Macaca fascicularis GATM, Glycine amidinotransferase, mitochondrial

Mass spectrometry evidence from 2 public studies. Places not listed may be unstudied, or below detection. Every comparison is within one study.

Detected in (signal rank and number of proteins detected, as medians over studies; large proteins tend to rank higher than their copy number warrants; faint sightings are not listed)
spinal cord; #1400 of 5200 (1 study)
cerebral cortex; #2000 of 5300 (1 study)

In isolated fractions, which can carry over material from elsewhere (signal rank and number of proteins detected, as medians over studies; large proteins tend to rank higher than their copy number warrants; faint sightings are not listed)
cerebral cortex, synaptosomes; #1600 of 7900 (1 study)